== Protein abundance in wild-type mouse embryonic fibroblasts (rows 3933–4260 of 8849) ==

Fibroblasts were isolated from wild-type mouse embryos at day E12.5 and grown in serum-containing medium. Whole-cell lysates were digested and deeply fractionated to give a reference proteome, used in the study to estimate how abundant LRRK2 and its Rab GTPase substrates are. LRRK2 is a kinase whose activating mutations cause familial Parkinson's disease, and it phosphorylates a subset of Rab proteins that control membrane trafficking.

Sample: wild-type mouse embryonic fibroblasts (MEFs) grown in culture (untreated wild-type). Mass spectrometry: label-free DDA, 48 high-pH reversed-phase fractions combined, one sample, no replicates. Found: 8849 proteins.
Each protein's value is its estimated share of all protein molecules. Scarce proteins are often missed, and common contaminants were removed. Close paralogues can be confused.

3933. EGF domain-specific O-linked N-acetylglucosamine transferase (Eogt) | 14 ppm
3934. Probable E3 ubiquitin-protein ligase IRF2BPL (Irf2bpl) | 14 ppm
3935. N-acetylgalactosamine-6-sulfatase (Galns) | 14 ppm
3936. Exostosin-1 (Ext1) | 14 ppm
3937. Lipid droplet-associated hydrolase (Ldah) | 14 ppm
3938. Coiled-coil and C2 domain-containing protein 1A (Cc2d1a) | 14 ppm
3939. Inhibitor of growth protein 5 (Ing5) | 14 ppm
3940. Gamma-glutamylaminecyclotransferase (Ggact) | 14 ppm
3941. Polypyrimidine tract-binding protein 2 (Ptbp2) | 14 ppm
3942. Perilipin-4 (Plin4) | 14 ppm
3943. Calcium uptake protein 1, mitochondrial (Micu1) | 14 ppm
3944. Beta-galactosidase-1-like protein (Glb1l) | 14 ppm
3945. Integrator complex subunit 9 (Ints9) | 14 ppm
3946. Cytoplasmic 60S subunit biogenesis factor ZNF622 (Znf622) | 14 ppm
3947. Negative elongation factor A (Nelfa) | 14 ppm
3948. NTF2-related export protein 1 (Nxt1) | 14 ppm
3949. Glioma pathogenesis-related protein 1 (Glipr1) | 14 ppm
3950. Acylcarnitine hydrolase (Ces2c) | 14 ppm
3951. tRNA (guanine(27)-N(2))-dimethyltransferase (Trmt1l) | 14 ppm
3952. Eukaryotic translation initiation factor 1A (Eif1a) | 14 ppm
3953. Inactive hydroxysteroid dehydrogenase-like protein 1 (Hsdl1) | 14 ppm
3954. Serine incorporator 1 (Serinc1) | 14 ppm
3955. Lipid droplet assembly factor 1 (Ldaf1) | 14 ppm
3956. Protein max (Max) | 14 ppm
3957. Protein LSM14 homolog B (Lsm14b) | 14 ppm
3958. (Lyso)-N-acylphosphatidylethanolamine lipase (Abhd4) | 14 ppm
3959. tRNA-splicing endonuclease subunit Sen34 (Tsen34) | 14 ppm
3960. Serine/threonine-protein phosphatase 2A 56 kDa regulatory subunit alpha isoform (Ppp2r5a) | 14 ppm
3961. 5'-3' exoribonuclease 1 (Xrn1) | 14 ppm
3962. VIP36-like protein (Lman2l) | 14 ppm
3963. Tuftelin-interacting protein 11 (Tfip11) | 14 ppm
3964. RILP-like protein 1 (Rilpl1) | 14 ppm
3965. Rab GTPase-binding effector protein 1 (Rabep1) | 14 ppm
3966. E3 ubiquitin-protein ligase RNF149 (Rnf149) | 14 ppm
3967. GH3 domain-containing protein (Ghdc) | 14 ppm
3968. Beta-parvin (Parvb) | 14 ppm
3969. Phytanoyl-CoA dioxygenase domain-containing protein 1 (Phyhd1) | 14 ppm
3970. RAC-beta serine/threonine-protein kinase (Akt2) | 14 ppm
3971. Eukaryotic translation initiation factor 2D (Eif2d) | 14 ppm
3972. Selenoprotein K (Selenok) | 14 ppm
3973. Myotubularin-related protein 9 (Mtmr9) | 14 ppm
3974. Cartilage oligomeric matrix protein (Comp) | 14 ppm
3975. Oxidation resistance protein 1 (Oxr1) | 14 ppm
3976. Neuroguidin (Ngdn) | 14 ppm
3977. Aurora kinase A (Aurka) | 14 ppm
3978. Ankyrin repeat and LEM domain-containing protein 2 (Ankle2) | 14 ppm
3979. Ubiquitin-like protein 7 (Ubl7) | 14 ppm
3980. Neuronal membrane glycoprotein M6-b (Gpm6b) | 14 ppm
3981. RNA-binding protein 7 (Rbm7) | 14 ppm
3982. Ubiquitin carboxyl-terminal hydrolase 19 (Usp19) | 14 ppm
3983. Inositol polyphosphate 5-phosphatase OCRL (Ocrl) | 14 ppm
3984. Cytokine receptor-like factor 3 (Crlf3) | 14 ppm
3985. Ankyrin repeat domain-containing protein 13A (Ankrd13a) | 14 ppm
3986. Vacuolar protein sorting-associated protein 18 homolog (Vps18) | 14 ppm
3987. Collagen alpha-2(IV) chain (Col4a2) | 14 ppm
3988. Oxysterol-binding protein-related protein 1 (Osbpl1a) | 14 ppm
3989. Peptidyl-prolyl cis-trans isomerase FKBP5 (Fkbp5) | 14 ppm
3990. Transcription termination factor 2 (Ttf2) | 14 ppm
3991. Palmitoyltransferase ZDHHC5 (Zdhhc5) | 14 ppm
3992. Large ribosomal subunit protein mL40 (Mrpl40) | 14 ppm
3993. Epsin-2 (Epn2) | 14 ppm
3994. AMSH-like protease (Stambpl1) | 14 ppm
3995. Acyl-coenzyme A diphosphatase FITM2 (Fitm2) | 14 ppm
3996. GTP cyclohydrolase 1 feedback regulatory protein (Gchfr) | 14 ppm
3997. DNA topoisomerase 3-beta-1 (Top3b) | 14 ppm
3998. Protein FAM98A (Fam98a) | 14 ppm
3999. RNA polymerase-associated protein CTR9 homolog (Ctr9) | 14 ppm
4000. Kelch-like protein 22 (Klhl22) | 14 ppm
4001. VPS10 domain-containing receptor SorCS2 (Sorcs2) | 14 ppm
4002. Protein Wnt-5a (Wnt5a) | 14 ppm
4003. Serine/threonine-protein kinase TBK1 (Tbk1) | 14 ppm
4004. Ubiquitin carboxyl-terminal hydrolase 24 (Usp24) | 14 ppm
4005. Frataxin, mitochondrial (Fxn) | 14 ppm
4006. Protein CMSS1 (Cmss1) | 14 ppm
4007. Coiled-coil-helix-coiled-coil-helix domain-containing protein 2 (Chchd2) | 14 ppm
4008. Zinc finger C3HC-type protein 1 (Zc3hc1) | 14 ppm
4009. Malonate--CoA ligase ACSF3, mitochondrial (Acsf3) | 14 ppm
4010. WASH complex subunit 1 (Washc1) | 14 ppm
4011. SH3 domain-binding protein 1 (Sh3bp1) | 14 ppm
4012. Serine/threonine-protein kinase STK11 (Stk11) | 14 ppm
4013. Something about silencing protein 10 (Utp3) | 14 ppm
4014. Adenosine 5'-monophosphoramidase HINT3 (Hint3) | 14 ppm
4015. Cyclin-dependent kinase 11B (Cdk11b) | 14 ppm
4016. Mimecan (Ogn) | 14 ppm
4017. Protein-glucosylgalactosylhydroxylysine glucosidase (Pgghg) | 14 ppm
4018. Zinc finger CCHC domain-containing protein 24 (Zcchc24) | 14 ppm
4019. Neurabin-2 (Ppp1r9b) | 14 ppm
4020. LIM domain-containing protein 2 (Limd2) | 14 ppm
4021. Tubulin-specific chaperone C (Tbcc) | 14 ppm
4022. Dihydroxyacetone phosphate acyltransferase (Gnpat) | 14 ppm
4023. General transcription factor 3C polypeptide 5 (Gtf3c5) | 14 ppm
4024. Kinesin-like protein KIF1C (Kif1c) | 14 ppm
4025. Serine/threonine-protein phosphatase 4 regulatory subunit 1 (Ppp4r1) | 14 ppm
4026. DNA replication complex GINS protein SLD5 (Gins4) | 14 ppm
4027. Cellular retinoic acid-binding protein 2 (Crabp2) | 14 ppm
4028. Lysophosphatidic acid phosphatase type 6 (Acp6) | 14 ppm
4029. E3 ubiquitin-protein ligase RING1 (Ring1) | 14 ppm
4030. E3 ubiquitin-protein ligase AMFR (Amfr) | 14 ppm
4031. Cyclin-dependent kinase 4 inhibitor B (Cdkn2b) | 14 ppm
4032. Separin (Espl1) | 14 ppm
4033. H/ACA ribonucleoprotein complex non-core subunit NAF1 (Naf1) | 14 ppm
4034. UAP56-interacting factor (Fyttd1) | 14 ppm
4035. Phosphomannomutase 1 (Pmm1) | 14 ppm
4036. Nuclear envelope phosphatase-regulatory subunit 1 (Cnep1r1) | 14 ppm
4037. Acireductone dioxygenase (Adi1) | 14 ppm
4038. WD repeat-containing protein 91 (Wdr91) | 14 ppm
4039. F-actin-uncapping protein LRRC16A (Carmil1) | 13 ppm
4040. [Pyruvate dehydrogenase (acetyl-transferring)] kinase isozyme 2, mitochondrial (Pdk2) | 13 ppm
4041. E3 ubiquitin-protein ligase CBL (Cbl) | 13 ppm
4042. Alanyl-tRNA editing protein Aarsd1 (Aarsd1) | 13 ppm
4043. Mitochondrial inner membrane protein Mpv17 (Mpv17) | 13 ppm
4044. Heat shock 70 kDa protein 12B (Hspa12b) | 13 ppm
4045. Protein phosphatase 1 regulatory subunit 12C (Ppp1r12c) | 13 ppm
4046. Origin recognition complex subunit 4 (Orc4) | 13 ppm
4047. General transcription factor 3C polypeptide 4 (Gtf3c4) | 13 ppm
4048. Monoglyceride lipase (Mgll) | 13 ppm
4049. Coiled-coil and C2 domain-containing protein 1B (Cc2d1b) | 13 ppm
4050. Ubiquitin conjugation factor E4 A (Ube4a) | 13 ppm
4051. Peptide-N(4)-(N-acetyl-beta-glucosaminyl)asparagine amidase (Ngly1) | 13 ppm
4052. Translocating chain-associated membrane protein 2 (Tram2) | 13 ppm
4053. Integral membrane protein GPR180 (Gpr180) | 13 ppm
4054. TraB domain-containing protein (Trabd) | 13 ppm
4055. Negative elongation factor E (Nelfe) | 13 ppm
4056. Transmembrane protein 245 (Tmem245) | 13 ppm
4057. Ephrin-A1 (Efna1) | 13 ppm
4058. Protein transport protein Sec61 subunit alpha isoform 2 (Sec61a2) | 13 ppm
4059. Tryptophan--tRNA ligase, mitochondrial (Wars2) | 13 ppm
4060. Kelch-like protein 9 (Klhl9) | 13 ppm
4061. Protein polybromo-1 (Pbrm1) | 13 ppm
4062. EARP and GARP complex-interacting protein 1 (Eipr1) | 13 ppm
4063. Tenascin-N (Tnn) | 13 ppm
4064. Aminoacylase-1 (Acy1) | 13 ppm
4065. ADP-ribosylation factor-binding protein GGA2 (Gga2) | 13 ppm
4066. Dynein axonemal assembly factor 5 (Dnaaf5) | 13 ppm
4067. RNA-binding protein 10 (Rbm10) | 13 ppm
4068. Serine/threonine-protein kinase PLK1 (Plk1) | 13 ppm
4069. Regulator of MON1-CCZ1 complex (Rmc1) | 13 ppm
4070. E3 ubiquitin-protein ligase BRE1B (Rnf40) | 13 ppm
4071. Tumor necrosis factor alpha-induced protein 8-like protein 2 (Tnfaip8l2) | 13 ppm
4072. Geranylgeranyl pyrophosphate synthase (Ggps1) | 13 ppm
4073. Zinc finger CCCH domain-containing protein 14 (Zc3h14) | 13 ppm
4074. Ubiquinol-cytochrome c reductase complex assembly factor 1 (Uqcc1) | 13 ppm
4075. Plakophilin-4 (Pkp4) | 13 ppm
4076. Eukaryotic peptide chain release factor GTP-binding subunit ERF3B (Gspt2) | 13 ppm
4077. Cyclin-dependent kinase 16 (Cdk16) | 13 ppm
4078. Zinc finger ZZ-type and EF-hand domain-containing protein 1 (Zzef1) | 13 ppm
4079. Syndetin (Vps50) | 13 ppm
4080. NAD-dependent protein deacetylase sirtuin-3 (Sirt3) | 13 ppm
4081. Arfaptin-2 (Arfip2) | 13 ppm
4082. Transmembrane protein 209 (Tmem209) | 13 ppm
4083. Protein EFR3 homolog A (Efr3a) | 13 ppm
4084. Cyclin-K (Ccnk) | 13 ppm
4085. RNA-binding protein 26 (Rbm26) | 13 ppm
4086. WD repeat-containing protein 70 (Wdr70) | 13 ppm
4087. TSC22 domain family protein 1 (Tsc22d1) | 13 ppm
4088. Peroxisomal 2,4-dienoyl-CoA reductase [(3E)-enoyl-CoA-producing] (Decr2) | 13 ppm
4089. Small integral membrane protein 12 (Smim12) | 13 ppm
4090. Ribosomal RNA-processing protein 8 (Rrp8) | 13 ppm
4091. Rho GTPase-activating protein 29 (Arhgap29) | 13 ppm
4092. Interferon regulatory factor 2-binding protein 1 (Irf2bp1) | 13 ppm
4093. Nonsense-mediated mRNA decay factor SMG9 (Smg9) | 13 ppm
4094. Protein scribble homolog (Scrib) | 13 ppm
4095. Uridine-cytidine kinase-like 1 (Uckl1) | 13 ppm
4096. Cyclin-dependent kinase 9 (Cdk9) | 13 ppm
4097. Elongator complex protein 6 (Elp6) | 13 ppm
4098. DNA ligase 1 (Lig1) | 13 ppm
4099. GRIP1-associated protein 1 (Gripap1) | 13 ppm
4100. Cellular tumor antigen p53 (Tp53) | 13 ppm
4101. Palmitoyl-protein thioesterase ABHD10, mitochondrial (Abhd10) | 13 ppm
4102. Echinoderm microtubule-associated protein-like 4 (Eml4) | 13 ppm
4103. Retinoic acid early-inducible protein 1-delta (Raet1d/Raet1b/Raet1a) | 13 ppm
4104. Mitogen-activated protein kinase kinase kinase 7 (Map3k7) | 13 ppm
4105. Thiosulfate sulfurtransferase (Tst) | 13 ppm
4106. MAP kinase-activated protein kinase 5 (Mapkapk5) | 13 ppm
4107. EH domain-containing protein 3 (Ehd3) | 13 ppm
4108. B-cell CLL/lymphoma 7 protein family member B (Bcl7b) | 13 ppm
4109. Uracil phosphoribosyltransferase homolog (Uprt) | 13 ppm
4110. TBC1 domain family member 9B (Tbc1d9b) | 13 ppm
4111. Mitogen-activated protein kinase 13 (Mapk13) | 13 ppm
4112. F-box only protein 4 (Fbxo4) | 13 ppm
4113. Protein FAM234A (Fam234a) | 13 ppm
4114. Signal peptide peptidase-like 2A (Sppl2a) | 13 ppm
4115. CAAX prenyl protease 2 (Rce1) | 13 ppm
4116. Septin-6 (Septin6) | 13 ppm
4117. Small ribosomal subunit protein uS11m (Mrps11) | 13 ppm
4118. Dysbindin (Dtnbp1) | 13 ppm
4119. Plasminogen activator inhibitor 2, macrophage (Serpinb2) | 13 ppm
4120. DNA-directed RNA polymerase I subunit RPA1 (Polr1a) | 13 ppm
4121. PSME3-interacting protein (Psme3ip1) | 13 ppm
4122. Lon protease homolog 2, peroxisomal (Lonp2) | 13 ppm
4123. Protein Abitram (Abitram) | 13 ppm
4124. rRNA N(6)-adenosine-methyltransferase METTL5 (Mettl5) | 13 ppm
4125. Arf-GAP with GTPase, ANK repeat and PH domain-containing protein 3 (Agap3) | 13 ppm
4126. Palmitoyltransferase ZDHHC20 (Zdhhc20) | 13 ppm
4127. General transcription factor IIE subunit 2 (Gtf2e2) | 13 ppm
4128. Selenocysteine-specific elongation factor (Eefsec) | 13 ppm
4129. N-acylneuraminate cytidylyltransferase (Cmas) | 13 ppm
4130. Tax1-binding protein 1 homolog (Tax1bp1) | 13 ppm
4131. Nuclear respiratory factor 1 (Nrf1) | 13 ppm
4132. M-phase phosphoprotein 6 (Mphosph6) | 13 ppm
4133. Synaptogyrin-1 (Syngr1) | 13 ppm
4134. Kynurenine--oxoglutarate transaminase 3 (Kyat3) | 13 ppm
4135. Syntaxin-2 (Stx2) | 13 ppm
4136. Long-chain fatty acid transport protein 3 (Slc27a3) | 13 ppm
4137. Phosphatidylinositol-3-phosphate phosphatase MTMR1 (Mtmr1) | 13 ppm
4138. Glycolipid transfer protein (Gltp) | 13 ppm
4139. tRNA-dihydrouridine(47) synthase [NAD(P)(+)]-like (Dus3l) | 13 ppm
4140. Vacuolar ATPase assembly protein VMA12 (Vma12) | 13 ppm
4141. Rho GTPase-activating protein 35 (Arhgap35) | 13 ppm
4142. Proline-rich AKT1 substrate 1 (Akt1s1) | 13 ppm
4143. Arylamine N-acetyltransferase 2 (Nat2) | 13 ppm
4144. Dedicator of cytokinesis protein 1 (Dock1) | 13 ppm
4145. Chromodomain-helicase-DNA-binding protein 1 (Chd1) | 13 ppm
4146. Neogenin (Neo1) | 13 ppm
4147. Aldehyde dehydrogenase, cytosolic 1 (Aldh1a7) | 13 ppm
4148. Ubiquitin thioesterase otulin (Otulin) | 13 ppm
4149. Myeloid differentiation primary response protein MyD88 (Myd88) | 13 ppm
4150. Deoxyribose-phosphate aldolase (Dera) | 13 ppm
4151. Hyccin (Hycc1) | 13 ppm
4152. 6-pyruvoyl tetrahydrobiopterin synthase (Pts) | 13 ppm
4153. Ribonuclease H2 subunit B (Rnaseh2b) | 13 ppm
4154. UDP-GalNAc:beta-1,3-N-acetylgalactosaminyltransferase 1 (B3galnt1) | 13 ppm
4155. Phosphatidylinositol 3-kinase catalytic subunit type 3 (Pik3c3) | 13 ppm
4156. Homer protein homolog 3 (Homer3) | 13 ppm
4157. Adenine nucleotide translocase lysine N-methyltransferase (Antkmt) | 13 ppm
4158. RNA ligase 1 (Rlig1) | 13 ppm
4159. Transmembrane glycoprotein NMB (Gpnmb) | 13 ppm
4160. E3 ubiquitin-protein ligase UBR2 (Ubr2) | 13 ppm
4161. Nectin-1 (Nectin1) | 13 ppm
4162. Coiled-coil domain-containing protein 50 (Ccdc50) | 13 ppm
4163. Heparan-sulfate 6-O-sulfotransferase 2 (Hs6st2) | 13 ppm
4164. Evolutionarily conserved signaling intermediate in Toll pathway, mitochondrial (Ecsit) | 13 ppm
4165. Threonine--tRNA ligase, mitochondrial (Tars2) | 13 ppm
4166. Diphthine methyl ester synthase (Dph5) | 13 ppm
4167. Iron-sulfur cluster assembly 1 homolog, mitochondrial (Isca1) | 13 ppm
4168. Glomulin (Glmn) | 13 ppm
4169. Store-operated calcium entry-associated regulatory factor (Saraf) | 13 ppm
4170. Transmembrane protein 176B (Tmem176b) | 13 ppm
4171. E3 ubiquitin-protein ligase MGRN1 (Mgrn1) | 13 ppm
4172. Oxysterol-binding protein-related protein 5 (Osbpl5) | 13 ppm
4173. Transmembrane protein 205 (Tmem205) | 13 ppm
4174. Mitochondrial import receptor subunit TOM5 homolog (Tomm5) | 13 ppm
4175. Myotubularin-related protein 10 (Mtmr10) | 13 ppm
4176. Intraflagellar transport protein 22 homolog (Ift22) | 13 ppm
4177. Three-prime repair exonuclease 1 (Trex1) | 13 ppm
4178. Bromodomain-containing protein 3 (Brd3) | 13 ppm
4179. Tetratricopeptide repeat protein 27 (Ttc27) | 13 ppm
4180. Probable cysteine--tRNA ligase, mitochondrial (Cars2) | 13 ppm
4181. DNA-directed RNA polymerase III subunit RPC4 (Polr3d) | 13 ppm
4182. Solute carrier family 25 member 32 (Slc25a32) | 13 ppm
4183. L-2-hydroxyglutarate dehydrogenase, mitochondrial (L2hgdh) | 13 ppm
4184. Homer protein homolog 1 (Homer1) | 13 ppm
4185. Notchless protein homolog 1 (Nle1) | 13 ppm
4186. Importin-8 (Ipo8) | 13 ppm
4187. RUN and FYVE domain-containing protein 2 (Rufy2) | 13 ppm
4188. Acid sphingomyelinase-like phosphodiesterase 3b (Smpdl3b) | 13 ppm
4189. Serine/threonine-protein phosphatase 6 regulatory subunit 1 (Ppp6r1) | 13 ppm
4190. Large ribosomal subunit protein mL66 (Mrps18a) | 13 ppm
4191. Peroxisomal N(1)-acetyl-spermine/spermidine oxidase (Paox) | 13 ppm
4192. Carnosine N-methyltransferase (Carnmt1) | 13 ppm
4193. E3 ubiquitin-protein ligase TRIM33 (Trim33) | 12 ppm
4194. Guanine nucleotide-binding protein-like 3-like protein (Gnl3l) | 12 ppm
4195. Ras-related protein Rab-2B (Rab2b) | 12 ppm
4196. Mediator of RNA polymerase II transcription subunit 4 (Med4) | 12 ppm
4197. Hepatoma-derived growth factor-related protein 2 (Hdgfl2) | 12 ppm
4198. FERM, ARHGEF and pleckstrin domain-containing protein 2 (Farp2) | 12 ppm
4199. Nuclear protein AMMECR1 (Ammecr1) | 12 ppm
4200. Phosphatidylinositol-3,5-bisphosphate 3-phosphatase MTMR2 (Mtmr2) | 12 ppm
4201. Golgi reassembly-stacking protein 1 (Gorasp1) | 12 ppm
4202. 2-methoxy-6-polyprenyl-1,4-benzoquinol methylase, mitochondrial (Coq5) | 12 ppm
4203. Dolichyl pyrophosphate Glc1Man9GlcNAc2 alpha-1,3-glucosyltransferase (Alg8) | 12 ppm
4204. Charged multivesicular body protein 7 (Chmp7) | 12 ppm
4205. Transcriptional repressor protein YY1 (Yy1) | 12 ppm
4206. Kinesin-like protein KIF3A (Kif3a) | 12 ppm
4207. Quinone oxidoreductase-like protein 1 (Cryzl1) | 12 ppm
4208. Phosphatidylserine decarboxylase proenzyme, mitochondrial (Pisd) | 12 ppm
4209. Ceramide transfer protein (Cert1) | 12 ppm
4210. Ectonucleoside triphosphate diphosphohydrolase 5 (Entpd5) | 12 ppm
4211. RNA-binding protein 42 (Rbm42) | 12 ppm
4212. Queuine tRNA-ribosyltransferase catalytic subunit 1 (Qtrt1) | 12 ppm
4213. NAD kinase (Nadk) | 12 ppm
4214. Oxysterol-binding protein-related protein 2 (Osbpl2) | 12 ppm
4215. TOM1-like protein 2 (Tom1l2) | 12 ppm
4216. COX assembly mitochondrial protein homolog (Cmc1) | 12 ppm
4217. Probable ATP-dependent RNA helicase DDX52 (Ddx52) | 12 ppm
4218. Vesicle-trafficking protein SEC22a (Sec22a) | 12 ppm
4219. Dipeptidyl peptidase 9 (Dpp9) | 12 ppm
4220. DNA-dependent protein kinase catalytic subunit (Prkdc) | 12 ppm
4221. E3 ubiquitin-protein ligase UHRF1 (Uhrf1) | 12 ppm
4222. Platelet-derived growth factor D (Pdgfd) | 12 ppm
4223. Regulator of microtubule dynamics protein 1 (Rmdn1) | 12 ppm
4224. Gem-associated protein 6 (Gemin6) | 12 ppm
4225. BRCA2 and CDKN1A-interacting protein (Bccip) | 12 ppm
4226. Mitochondrial import inner membrane translocase subunit Tim29 (Timm29) | 12 ppm
4227. Poly(A)-specific ribonuclease PARN (Parn) | 12 ppm
4228. Palmitoyltransferase ZDHHC13 (Zdhhc13) | 12 ppm
4229. RNA demethylase ALKBH5 (Alkbh5) | 12 ppm
4230. Erbin (Erbin) | 12 ppm
4231. Integrator complex subunit 5 (Ints5) | 12 ppm
4232. Zinc finger protein 512 (Znf512) | 12 ppm
4233. ATP-dependent RNA helicase DDX51 (Ddx51) | 12 ppm
4234. Cytochrome b-245 light chain (Cyba) | 12 ppm
4235. Prostaglandin reductase 2 (Ptgr2) | 12 ppm
4236. Low-density lipoprotein receptor (Ldlr) | 12 ppm
4237. Protein ecdysoneless homolog (Ecd) | 12 ppm
4238. G2/mitotic-specific cyclin-B1 (Ccnb1) | 12 ppm
4239. Zinc finger CCHC domain-containing protein 8 (Zcchc8) | 12 ppm
4240. Kinetochore protein Spc25 (Spc25) | 12 ppm
4241. NLR family member X1 (Nlrx1) | 12 ppm
4242. Secernin-1 (Scrn1) | 12 ppm
4243. Ethylmalonyl-CoA decarboxylase (Echdc1) | 12 ppm
4244. Acyl-coenzyme A thioesterase 8 (Acot8) | 12 ppm
4245. Manganese-dependent ADP-ribose/CDP-alcohol diphosphatase (Adprm) | 12 ppm
4246. Sushi, von Willebrand factor type A, EGF and pentraxin domain-containing protein 1 (Svep1) | 12 ppm
4247. Nuclear envelope pore membrane protein POM 121 (Pom121) | 12 ppm
4248. ATP-dependent RNA helicase DDX54 (Ddx54) | 12 ppm
4249. Cleavage and polyadenylation specificity factor subunit 1 (Cpsf1) | 12 ppm
4250. Aurora kinase B (Aurkb) | 12 ppm
4251. von Hippel-Lindau disease tumor suppressor (Vhl) | 12 ppm
4252. Nidogen-2 (Nid2) | 12 ppm
4253. Tetratricopeptide repeat protein 9A (Ttc9) | 12 ppm
4254. Ankyrin-1 (Ank1) | 12 ppm
4255. Sorting nexin-30 (Snx30) | 12 ppm
4256. Dimethyladenosine transferase 1, mitochondrial (Tfb1m) | 12 ppm
4257. Dystrobrevin beta (Dtnb) | 12 ppm
4258. Protein CEBPZOS (Cebpzos) | 12 ppm
4259. Growth factor receptor-bound protein 14 (Grb14) | 12 ppm
4260. Kinesin-like protein KIFC1 (Kifc1) | 12 ppm